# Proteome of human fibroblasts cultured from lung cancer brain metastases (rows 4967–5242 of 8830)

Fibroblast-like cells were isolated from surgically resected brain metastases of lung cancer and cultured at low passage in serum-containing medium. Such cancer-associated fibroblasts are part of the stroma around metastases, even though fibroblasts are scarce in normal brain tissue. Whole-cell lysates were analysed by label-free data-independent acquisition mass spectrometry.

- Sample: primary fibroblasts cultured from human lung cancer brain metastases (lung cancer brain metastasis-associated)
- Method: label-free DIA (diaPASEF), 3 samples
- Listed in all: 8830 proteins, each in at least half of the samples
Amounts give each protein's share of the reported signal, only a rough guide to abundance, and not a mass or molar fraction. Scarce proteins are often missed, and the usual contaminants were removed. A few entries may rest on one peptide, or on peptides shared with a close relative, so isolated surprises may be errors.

| symbol | accession | protein | abundance (ppm) | seen in |
| --- | --- | --- | --- | --- |
| NUDT4B | A0A024RBG1 | Diphosphoinositol polyphosphate phosphohydrolase NUDT4B | 18 | 3/3 |
| TGFBR3 | Q03167 | Transforming growth factor beta receptor type 3 | 18 | 3/3 |
| ABCB8 | Q9NUT2 | Mitochondrial potassium channel ATP-binding subunit | 18 | 3/3 |
| DIRAS1 | O95057 | GTP-binding protein Di-Ras1 | 18 | 3/3 |
| PCMTD1 | Q96MG8 | Protein-L-isoaspartate O-methyltransferase domain-containing protein 1 | 18 | 3/3 |
| ELP5 | Q8TE02 | Elongator complex protein 5 | 18 | 3/3 |
| IRF2BPL | Q9H1B7 | Probable E3 ubiquitin-protein ligase IRF2BPL | 18 | 3/3 |
| APBA1 | Q02410 | Amyloid-beta A4 precursor protein-binding family A member 1 | 18 | 3/3 |
| GPKOW | Q92917 | G-patch domain and KOW motifs-containing protein | 18 | 3/3 |
| SMARCA1 | P28370 | SWI/SNF-related matrix-associated actin-dependent regulator of chromatin subfamily A member 1 | 18 | 3/3 |
| UBR5 | O95071 | E3 ubiquitin-protein ligase UBR5 | 18 | 3/3 |
| TIMM22 | Q9Y584 | Mitochondrial import inner membrane translocase subunit Tim22 | 18 | 3/3 |
| MTG1 | Q9BT17 | Mitochondrial ribosome-associated GTPase 1 | 18 | 3/3 |
| PLIN2 | Q99541 | Perilipin-2 | 18 | 3/3 |
| CDYL | Q9Y232 | Chromodomain Y-like protein | 18 | 3/3 |
| RPAP1 | Q9BWH6 | RNA polymerase II-associated protein 1 | 18 | 3/3 |
| MGARP | Q8TDB4 | Protein MGARP | 18 | 3/3 |
| OXTR | P30559 | Oxytocin receptor | 18 | 3/3 |
| TNFRSF10D | Q9UBN6 | Tumor necrosis factor receptor superfamily member 10D | 18 | 3/3 |
| BOLA1 | Q9Y3E2 | BolA-like protein 1 | 18 | 3/3 |
| PGAP6 | Q9HCN3 | Post-GPI attachment to proteins factor 6 | 18 | 3/3 |
| DDX10 | Q13206 | Probable ATP-dependent RNA helicase DDX10 | 18 | 3/3 |
| LDHD | Q86WU2 | Probable D-lactate dehydrogenase, mitochondrial | 18 | 3/3 |
| TGFBR2 | P37173 | TGF-beta receptor type-2 | 18 | 3/3 |
| TFE3 | P19532 | Transcription factor E3 | 18 | 3/3 |
| NELFE | P18615 | Negative elongation factor E | 18 | 3/3 |
| TBC1D7 | Q9P0N9 | TBC1 domain family member 7 | 18 | 3/3 |
| MYL4 | P12829 | Myosin light chain 4 | 18 | 3/3 |
| C7orf25 | Q9BPX7 | UPF0415 protein C7orf25 | 18 | 3/3 |
| ARMC6 | Q6NXE6 | Armadillo repeat-containing protein 6 | 18 | 3/3 |
| MFSD8 | Q8NHS3 | Major facilitator superfamily domain-containing protein 8 | 18 | 3/3 |
| ACE | P12821 | Angiotensin-converting enzyme | 18 | 3/3 |
| UBE2G2 | P60604 | Ubiquitin-conjugating enzyme E2 G2 | 18 | 3/3 |
| ZNF330 | Q9Y3S2 | Zinc finger protein 330 | 18 | 3/3 |
| TMEM11 | P17152 | Transmembrane protein 11, mitochondrial | 18 | 3/3 |
| UTP4 | Q969X6 | U3 small nucleolar RNA-associated protein 4 homolog | 18 | 3/3 |
| NUDT18 | Q6ZVK8 | 8-oxo-dGDP phosphatase NUDT18 | 18 | 3/3 |
| LMBRD2 | Q68DH5 | G-protein coupled receptor-associated protein LMBRD2 | 18 | 3/3 |
| EPB41 | P11171 | Protein 4.1 | 18 | 3/3 |
| PPP1R11 | O60927 | E3 ubiquitin-protein ligase PPP1R11 | 18 | 3/3 |
| HSPB2 | Q16082 | Heat shock protein beta-2 | 18 | 3/3 |
| NOP14 | P78316 | Nucleolar protein 14 | 18 | 3/3 |
| ERCC3 | P19447 | General transcription and DNA repair factor IIH helicase/translocase subunit XPB | 18 | 3/3 |
| DMAC2L | Q99766 | ATP synthase subunit s, mitochondrial | 18 | 3/3 |
| RSF1 | Q96T23 | Remodeling and spacing factor 1 | 18 | 3/3 |
| IL13RA1 | P78552 | Interleukin-13 receptor subunit alpha-1 | 18 | 3/3 |
| UBQLN4 | Q9NRR5 | Ubiquilin-4 | 18 | 3/3 |
| ATG13 | O75143 | Autophagy-related protein 13 | 18 | 3/3 |
| EML1 | O00423 | Echinoderm microtubule-associated protein-like 1 | 18 | 3/3 |
| SMAP | O00193 | Small acidic protein | 18 | 3/3 |
| NKIRAS1 | Q9NYS0 | NF-kappa-B inhibitor-interacting Ras-like protein 1 | 17 | 3/3 |
| TIMM17B | O60830 | Mitochondrial import inner membrane translocase subunit Tim17-B | 17 | 3/3 |
| IQSEC1 | Q6DN90 | IQ motif and SEC7 domain-containing protein 1 | 17 | 3/3 |
| STAT5B | P51692 | Signal transducer and activator of transcription 5B | 17 | 3/3 |
| BLOC1S4 | Q9NUP1 | Biogenesis of lysosome-related organelles complex 1 subunit 4 | 17 | 3/3 |
| AGPAT4 | Q9NRZ5 | 1-acyl-sn-glycerol-3-phosphate acyltransferase delta | 17 | 3/3 |
| TUBGCP6 | Q96RT7 | Gamma-tubulin complex component 6 | 17 | 3/3 |
| SPAG17 | Q6Q759 | Sperm-associated antigen 17 | 17 | 3/3 |
| DTNBP1 | Q96EV8 | Dysbindin | 17 | 3/3 |
| LYSMD2 | Q8IV50 | LysM and putative peptidoglycan-binding domain-containing protein 2 | 17 | 3/3 |
| THUMPD3 | Q9BV44 | tRNA (guanine(6)-N(2))-methyltransferase THUMP3 | 17 | 3/3 |
| XRCC4 | Q13426 | DNA repair protein XRCC4 | 17 | 3/3 |
| MRPS14 | O60783 | Small ribosomal subunit protein uS14m | 17 | 3/3 |
| PRRC2B | Q5JSZ5 | Protein PRRC2B | 17 | 3/3 |
| NEK1 | Q96PY6 | Serine/threonine-protein kinase Nek1 | 17 | 3/3 |
| TMEM222 | Q9H0R3 | Transmembrane protein 222 | 17 | 3/3 |
| TTC9 | Q92623 | Tetratricopeptide repeat protein 9A | 17 | 3/3 |
| GFPT2 | O94808 | Glutamine--fructose-6-phosphate aminotransferase [isomerizing] 2 | 17 | 3/3 |
| NDUFAF7 | Q7L592 | Protein arginine methyltransferase NDUFAF7, mitochondrial | 17 | 3/3 |
| INTS2 | Q9H0H0 | Integrator complex subunit 2 | 17 | 3/3 |
| WDR41 | Q9HAD4 | WD repeat-containing protein 41 | 17 | 3/3 |
| TRMT1L | Q7Z2T5 | tRNA (guanine(27)-N(2))-dimethyltransferase | 17 | 3/3 |
| STON1 | Q9Y6Q2 | Stonin-1 | 17 | 3/3 |
| CDC37L1 | Q7L3B6 | Hsp90 co-chaperone Cdc37-like 1 | 17 | 3/3 |
| CAMK2B | Q13554 | Calcium/calmodulin-dependent protein kinase type II subunit beta | 17 | 3/3 |
| BBS2 | Q9BXC9 | BBSome complex member BBS2 | 17 | 3/3 |
| SAMD9L | Q8IVG5 | Sterile alpha motif domain-containing protein 9-like | 17 | 3/3 |
| MECR | Q9BV79 | Enoyl-[acyl-carrier-protein] reductase, mitochondrial | 17 | 3/3 |
| PAK4 | O96013 | Serine/threonine-protein kinase PAK 4 | 17 | 3/3 |
| SUFU | Q9UMX1 | Suppressor of fused homolog | 17 | 3/3 |
| SLC39A10 | Q9ULF5 | Zinc transporter ZIP10 | 17 | 3/3 |
| PCDHGC3 | Q9UN70 | Protocadherin gamma-C3 | 17 | 3/3 |
| NAA30 | Q147X3 | N-alpha-acetyltransferase 30 | 17 | 3/3 |
| TM7SF2 | O76062 | Delta(14)-sterol reductase TM7SF2 | 17 | 3/3 |
| ATP7A | Q04656 | Copper-transporting ATPase 1 | 17 | 3/3 |
| RRP8 | O43159 | Ribosomal RNA-processing protein 8 | 17 | 3/3 |
| NOC4L | Q9BVI4 | Nucleolar complex protein 4 homolog | 17 | 3/3 |
| ALDH1A1 | P00352 | Aldehyde dehydrogenase 1A1 | 17 | 3/3 |
| DRAM2 | Q6UX65 | DNA damage-regulated autophagy modulator protein 2 | 17 | 3/3 |
| SLC25A10 | Q9UBX3 | Mitochondrial dicarboxylate carrier | 17 | 3/3 |
| DENND2B | P78524 | DENN domain-containing protein 2B | 17 | 3/3 |
| RAMAC | Q9BTL3 | RNA guanine-N7 methyltransferase activating subunit | 17 | 3/3 |
| VMA12 | Q8N511 | Vacuolar ATPase assembly protein VMA12 | 17 | 3/3 |
| ZFYVE21 | Q9BQ24 | Zinc finger FYVE domain-containing protein 21 | 17 | 3/3 |
| DBR1 | Q9UK59 | Lariat debranching enzyme | 17 | 3/3 |
| LONP2 | Q86WA8 | Lon protease homolog 2, peroxisomal | 17 | 3/3 |
| EXOSC5 | Q9NQT4 | Exosome complex component RRP46 | 17 | 3/3 |
| PARD3B | Q8TEW8 | Partitioning defective 3 homolog B | 17 | 3/3 |
| VAMP8 | Q9BV40 | Vesicle-associated membrane protein 8 | 17 | 3/3 |
| CROCC | Q5TZA2 | Rootletin | 17 | 3/3 |
| AHCTF1 | Q8WYP5 | Protein ELYS | 17 | 3/3 |
| MDK | P21741 | Midkine | 17 | 3/3 |
| NOP16 | Q9Y3C1 | Nucleolar protein 16 | 17 | 3/3 |
| SYTL4 | Q96C24 | Synaptotagmin-like protein 4 | 17 | 3/3 |
| PTPRS | Q13332 | Receptor-type tyrosine-protein phosphatase S | 17 | 3/3 |
| PCDH18 | Q9HCL0 | Protocadherin-18 | 17 | 3/3 |
| PPIG | Q13427 | Peptidyl-prolyl cis-trans isomerase G | 17 | 3/3 |
| CEMIP2 | Q9UHN6 | Cell surface hyaluronidase CEMIP2 | 17 | 3/3 |
| HHIPL2 | Q6UWX4 | HHIP-like protein 2 | 17 | 3/3 |
| GCC2 | Q8IWJ2 | GRIP and coiled-coil domain-containing protein 2 | 17 | 3/3 |
| CEBPZ | Q03701 | CCAAT/enhancer-binding protein zeta | 17 | 3/3 |
| TTC28 | Q96AY4 | Tetratricopeptide repeat protein 28 | 17 | 3/3 |
| SLC26A6 | Q9BXS9 | Solute carrier family 26 member 6 | 17 | 3/3 |
| NCK2 | O43639 | Cytoplasmic protein NCK2 | 17 | 3/3 |
| ELOA | Q14241 | Elongin-A | 17 | 3/3 |
| POLR2I | P36954 | DNA-directed RNA polymerase II subunit RPB9 | 17 | 3/3 |
| TMEM131 | Q92545 | Transmembrane protein 131 | 17 | 3/3 |
| FGFR1 | P11362 | Fibroblast growth factor receptor 1 | 17 | 3/3 |
| ISY1 | Q9ULR0 | Pre-mRNA-splicing factor ISY1 homolog | 17 | 3/3 |
| SPIN1 | Q9Y657 | Spindlin-1 | 17 | 3/3 |
| DUSP23 | Q9BVJ7 | Dual specificity protein phosphatase 23 | 17 | 3/3 |
| ATPAF2 | Q8N5M1 | ATP synthase mitochondrial F1 complex assembly factor 2 | 17 | 3/3 |
| MAEA | Q7L5Y9 | E3 ubiquitin-protein transferase MAEA | 17 | 3/3 |
| HSPA12B | Q96MM6 | Heat shock 70 kDa protein 12B | 17 | 3/3 |
| DNAJB12 | Q9NXW2 | DnaJ homolog subfamily B member 12 | 17 | 3/3 |
| SPAG1 | Q07617 | Sperm-associated antigen 1 | 17 | 3/3 |
| SLC12A7 | Q9Y666 | Solute carrier family 12 member 7 | 17 | 3/3 |
| PTN | P21246 | Pleiotrophin | 17 | 3/3 |
| S1PR3 | Q99500 | Sphingosine 1-phosphate receptor 3 | 17 | 3/3 |
| ASXL2 | Q76L83 | Putative Polycomb group protein ASXL2 | 17 | 3/3 |
| NFIA | Q12857 | Nuclear factor 1 A-type | 17 | 3/3 |
| GPR89A/GPR89B | B7ZAQ6 | Golgi pH regulator A | 17 | 3/3 |
| CTDNEP1 | O95476 | CTD nuclear envelope phosphatase 1 | 17 | 3/3 |
| SOAT1 | P35610 | Sterol O-acyltransferase 1 | 17 | 3/3 |
| POLR2D | O15514 | DNA-directed RNA polymerase II subunit RPB4 | 17 | 3/3 |
| XXYLT1 | Q8NBI6 | Xyloside xylosyltransferase 1 | 17 | 3/3 |
| LOXL3 | P58215 | Lysyl oxidase homolog 3 | 17 | 3/3 |
| DHX37 | Q8IY37 | Probable ATP-dependent RNA helicase DHX37 | 17 | 3/3 |
| BRD4 | O60885 | Bromodomain-containing protein 4 | 17 | 3/3 |
| ZNF598 | Q86UK7 | E3 ubiquitin-protein ligase ZNF598 | 17 | 3/3 |
| TXNDC16 | Q9P2K2 | Thioredoxin domain-containing protein 16 | 17 | 3/3 |
| KIF1A | Q12756 | Kinesin-like protein KIF1A | 17 | 3/3 |
| UCK2 | Q9BZX2 | Uridine-cytidine kinase 2 | 17 | 3/3 |
| ARB2A | Q8WUF8 | Cotranscriptional regulator ARB2A | 17 | 3/3 |
| MMGT1 | Q8N4V1 | ER membrane protein complex subunit 5 | 17 | 3/3 |
| TREX1 | Q9NSU2 | Three-prime repair exonuclease 1 | 17 | 3/3 |
| BECN1 | Q14457 | Beclin-1 | 17 | 3/3 |
| ENSA | O43768 | Alpha-endosulfine | 17 | 3/3 |
| RBM6 | P78332 | RNA-binding protein 6 | 17 | 3/3 |
| MORF4L1 | Q9UBU8 | Mortality factor 4-like protein 1 | 17 | 3/3 |
| SIN3B | O75182 | Paired amphipathic helix protein Sin3b | 17 | 3/3 |
| ANAPC4 | Q9UJX5 | Anaphase-promoting complex subunit 4 | 17 | 3/3 |
| ATL2 | Q8NHH9 | Atlastin-2 | 17 | 3/3 |
| AVL9 | Q8NBF6 | Late secretory pathway protein AVL9 homolog | 17 | 3/3 |
| GTF2E1 | P29083 | General transcription factor IIE subunit 1 | 17 | 3/3 |
| EXOSC10 | Q01780 | Exosome complex component 10 | 17 | 3/3 |
| CASTOR2 | A6NHX0 | Cytosolic arginine sensor for mTORC1 subunit 2 | 17 | 3/3 |
| POLR2L | P62875 | DNA-directed RNA polymerases I, II, and III subunit RPABC5 | 17 | 3/3 |
| EXT1 | Q16394 | Exostosin-1 | 17 | 3/3 |
| LSAMP | Q13449 | Limbic system-associated membrane protein | 17 | 2/3 |
| NAA80 | Q93015 | N-alpha-acetyltransferase 80 | 17 | 3/3 |
| UQCR10 | Q9UDW1 | Cytochrome b-c1 complex subunit 9 | 17 | 3/3 |
| RBSN | Q9H1K0 | Rabenosyn-5 | 17 | 3/3 |
| RWDD1 | Q9H446 | RWD domain-containing protein 1 | 17 | 3/3 |
| SEC14L2 | O76054 | SEC14-like protein 2 | 17 | 3/3 |
| GMPR | P36959 | GMP reductase 1 | 17 | 3/3 |
| PLEKHF2 | Q9H8W4 | Pleckstrin homology domain-containing family F member 2 | 17 | 3/3 |
| METTL9 | Q9H1A3 | Protein-L-histidine N-pros-methyltransferase | 17 | 3/3 |
| METTL3 | Q86U44 | N(6)-adenosine-methyltransferase catalytic subunit METTL3 | 17 | 3/3 |
| TMEM41A | Q96HV5 | Transmembrane protein 41A | 17 | 3/3 |
| TRAF6 | Q9Y4K3 | TNF receptor-associated factor 6 | 17 | 3/3 |
| SHTN1 | A0MZ66 | Shootin-1 | 17 | 3/3 |
| UTP3 | Q9NQZ2 | Something about silencing protein 10 | 17 | 3/3 |
| HLTF | Q14527 | Helicase-like transcription factor | 17 | 3/3 |
| NEDD4L | Q96PU5 | E3 ubiquitin-protein ligase NEDD4-like | 17 | 3/3 |
| TRAFD1 | O14545 | TRAF-type zinc finger domain-containing protein 1 | 17 | 3/3 |
| ADCY9 | O60503 | Adenylate cyclase type 9 | 17 | 3/3 |
| TMEM87B | Q96K49 | Transmembrane protein 87B | 17 | 3/3 |
| MTHFS | P49914 | 5-formyltetrahydrofolate cyclo-ligase | 17 | 3/3 |
| LRRC41 | Q15345 | Leucine-rich repeat-containing protein 41 | 17 | 3/3 |
| PDPK1 | O15530 | 3-phosphoinositide-dependent protein kinase 1 | 17 | 3/3 |
| LTBP2 | Q14767 | Latent-transforming growth factor beta-binding protein 2 | 17 | 3/3 |
| FAM20B | O75063 | Glycosaminoglycan xylosylkinase | 17 | 3/3 |
| PPHLN1 | Q8NEY8 | Periphilin-1 | 17 | 3/3 |
| BTN2A1 | Q7KYR7 | Butyrophilin subfamily 2 member A1 | 17 | 3/3 |
| TTN | Q8WZ42 | Titin | 17 | 3/3 |
| SEPTIN4 | O43236 | Septin-4 | 17 | 3/3 |
| COQ8B | Q96D53 | Atypical kinase COQ8B, mitochondrial | 16 | 3/3 |
| FADD | Q13158 | FAS-associated death domain protein | 16 | 3/3 |
| GON7 | Q9BXV9 | EKC/KEOPS complex subunit GON7 | 16 | 3/3 |
| GTF3C1 | Q12789 | General transcription factor 3C polypeptide 1 | 16 | 3/3 |
| ATG16L1 | Q676U5 | Autophagy-related protein 16-1 | 16 | 3/3 |
| MATN2 | O00339 | Matrilin-2 | 16 | 3/3 |
| USP16 | Q9Y5T5 | Ubiquitin carboxyl-terminal hydrolase 16 | 16 | 3/3 |
| NT5C3A | Q9H0P0 | Cytosolic 5'-nucleotidase 3A | 16 | 3/3 |
| STXBP6 | Q8NFX7 | Syntaxin-binding protein 6 | 16 | 3/3 |
| PEX16 | Q9Y5Y5 | Peroxisomal membrane protein PEX16 | 16 | 3/3 |
| MGA | Q8IWI9 | MAX gene-associated protein | 16 | 3/3 |
| PTPRF | P10586 | Receptor-type tyrosine-protein phosphatase F | 16 | 3/3 |
| FBLN1 | P23142 | Fibulin-1 | 16 | 3/3 |
| UBAC2 | Q8NBM4 | Ubiquitin-associated domain-containing protein 2 | 16 | 3/3 |
| NELFA | Q9H3P2 | Negative elongation factor A | 16 | 3/3 |
| PAPPA | Q13219 | Pappalysin-1 | 16 | 3/3 |
| PIGG | Q5H8A4 | GPI ethanolamine phosphate transferase 2, catalytic subunit | 16 | 3/3 |
| RANBP10 | Q6VN20 | Ran-binding protein 10 | 16 | 3/3 |
| RPS6KB1 | P23443 | Ribosomal protein S6 kinase beta-1 | 16 | 3/3 |
| SMNDC1 | O75940 | Survival of motor neuron-related-splicing factor 30 | 16 | 3/3 |
| TFIP11 | Q9UBB9 | Tuftelin-interacting protein 11 | 16 | 3/3 |
| APC | P25054 | Adenomatous polyposis coli protein | 16 | 3/3 |
| MCEE | Q96PE7 | Methylmalonyl-CoA epimerase, mitochondrial | 16 | 3/3 |
| POLR2M | P0CAP2 | DNA-directed RNA polymerase II subunit GRINL1A | 16 | 3/3 |
| CDC34 | P49427 | Ubiquitin-conjugating enzyme E2 R1 | 16 | 3/3 |
| DPF2 | Q92785 | Zinc finger protein ubi-d4 | 16 | 3/3 |
| EDNRA | P25101 | Endothelin-1 receptor | 16 | 3/3 |
| SMG1 | Q96Q15 | Serine/threonine-protein kinase SMG1 | 16 | 3/3 |
| PAK1IP1 | Q9NWT1 | p21-activated protein kinase-interacting protein 1 | 16 | 3/3 |
| SESN3 | P58005 | Sestrin-3 | 16 | 3/3 |
| GNE | Q9Y223 | Bifunctional UDP-N-acetylglucosamine 2-epimerase/N-acetylmannosamine kinase | 16 | 3/3 |
| TNC | P24821 | Tenascin | 16 | 3/3 |
| HFE | Q30201 | Hereditary hemochromatosis protein | 16 | 3/3 |
| COQ8A | Q8NI60 | Atypical kinase COQ8A, mitochondrial | 16 | 3/3 |
| B3GLCT | Q6Y288 | Beta-1,3-glucosyltransferase | 16 | 3/3 |
| GTF3C4 | Q9UKN8 | General transcription factor 3C polypeptide 4 | 16 | 3/3 |
| GLCCI1 | Q86VQ1 | Glucocorticoid-induced transcript 1 protein | 16 | 3/3 |
| XPO5 | Q9HAV4 | Exportin-5 | 16 | 3/3 |
| AUH | Q13825 | Methylglutaconyl-CoA hydratase, mitochondrial | 16 | 3/3 |
| OXA1L | Q15070 | Mitochondrial inner membrane protein OXA1L | 16 | 3/3 |
| NIP7 | Q9Y221 | 60S ribosome subunit biogenesis protein NIP7 homolog | 16 | 3/3 |
| NEB | P20929 | Nebulin | 16 | 3/3 |
| FASTKD5 | Q7L8L6 | FAST kinase domain-containing protein 5, mitochondrial | 16 | 3/3 |
| PTPRJ | Q12913 | Receptor-type tyrosine-protein phosphatase eta | 16 | 3/3 |
| CEP44 | Q9C0F1 | Centrosomal protein of 44 kDa | 16 | 3/3 |
| SPTBN2 | O15020 | Spectrin beta chain, non-erythrocytic 2 | 16 | 3/3 |
| MRPL14 | Q6P1L8 | Large ribosomal subunit protein uL14m | 16 | 3/3 |
| PHF1 | O43189 | PHD finger protein 1 | 16 | 3/3 |
| TSPYL5 | Q86VY4 | Testis-specific Y-encoded-like protein 5 | 16 | 3/3 |
| TIA1 | P31483 | Cytotoxic granule associated RNA binding protein TIA1 | 16 | 3/3 |
| HSD11B1 | P28845 | 11-beta-hydroxysteroid dehydrogenase 1 | 16 | 3/3 |
| SDC4 | P31431 | Syndecan-4 | 16 | 3/3 |
| ZFPL1 | O95159 | Zinc finger protein-like 1 | 16 | 3/3 |
| SCRN2 | Q96FV2 | Secernin-2 | 16 | 3/3 |
| EDEM3 | Q9BZQ6 | ER degradation-enhancing alpha-mannosidase-like protein 3 | 16 | 3/3 |
| TRMT11 | Q7Z4G4 | tRNA (guanine(10)-N(2))-methyltransferase TRMT11 | 16 | 3/3 |
| GCC1 | Q96CN9 | GRIP and coiled-coil domain-containing protein 1 | 16 | 3/3 |
| SCIN | Q9Y6U3 | Scinderin | 16 | 2/3 |
| EXOSC3 | Q9NQT5 | Exosome complex component RRP40 | 16 | 3/3 |
| GNL3L | Q9NVN8 | Guanine nucleotide-binding protein-like 3-like protein | 16 | 3/3 |
| PRMT9 | Q6P2P2 | Protein arginine N-methyltransferase 9 | 16 | 3/3 |
| SAP30BP | Q9UHR5 | SAP30-binding protein | 16 | 3/3 |
| PLCL2 | Q9UPR0 | Inactive phospholipase C-like protein 2 | 16 | 3/3 |
| MAPK9 | P45984 | Mitogen-activated protein kinase 9 | 16 | 3/3 |
| BSDC1 | Q9NW68 | BSD domain-containing protein 1 | 16 | 3/3 |
| HLA-H | P01893 | Putative HLA class I histocompatibility antigen, alpha chain H | 16 | 3/3 |
| MEGF6 | O75095 | Multiple epidermal growth factor-like domains protein 6 | 16 | 3/3 |
| GTF2H4 | Q92759 | General transcription factor IIH subunit 4 | 16 | 3/3 |
| TRIM59 | Q8IWR1 | Tripartite motif-containing protein 59 | 16 | 3/3 |
| RNF181 | Q9P0P0 | E3 ubiquitin-protein ligase RNF181 | 16 | 3/3 |
| CSNK1D | P48730 | Casein kinase I isoform delta | 16 | 3/3 |
| SCUBE3 | Q8IX30 | Signal peptide, CUB and EGF-like domain-containing protein 3 | 16 | 3/3 |
| XYLB | O75191 | Xylulose kinase | 16 | 3/3 |
| MNAT1 | P51948 | CDK-activating kinase assembly factor MAT1 | 16 | 3/3 |
| RHOQ | P17081 | Rho-related GTP-binding protein RhoQ | 16 | 3/3 |
| MAN1A2 | O60476 | Mannosyl-oligosaccharide 1,2-alpha-mannosidase IB | 16 | 3/3 |
| DDX60 | Q8IY21 | Probable ATP-dependent RNA helicase DDX60 | 16 | 3/3 |
| ENPP4 | Q9Y6X5 | Bis(5'-adenosyl)-triphosphatase ENPP4 | 16 | 3/3 |
| IFNGR1 | P15260 | Interferon gamma receptor 1 | 16 | 3/3 |
| KIAA0586 | Q9BVV6 | Protein TALPID3 | 16 | 3/3 |
| CARD19 | Q96LW7 | Caspase recruitment domain-containing protein 19 | 16 | 3/3 |
| COQ5 | Q5HYK3 | 2-methoxy-6-polyprenyl-1,4-benzoquinol methylase, mitochondrial | 16 | 3/3 |
| TAF7 | Q15545 | Transcription initiation factor TFIID subunit 7 | 16 | 3/3 |
| SCAP | Q12770 | Sterol regulatory element-binding protein cleavage-activating protein | 16 | 3/3 |
| TTC5 | Q8N0Z6 | Tetratricopeptide repeat protein 5 | 16 | 3/3 |
| CDC42EP3 | Q9UKI2 | Cdc42 effector protein 3 | 16 | 3/3 |
| TRAPPC1 | Q9Y5R8 | Trafficking protein particle complex subunit 1 | 16 | 3/3 |
| GCSH | P23434 | Glycine cleavage system H protein, mitochondrial | 16 | 3/3 |
| CNOT7 | Q9UIV1 | CCR4-NOT transcription complex subunit 7 | 16 | 3/3 |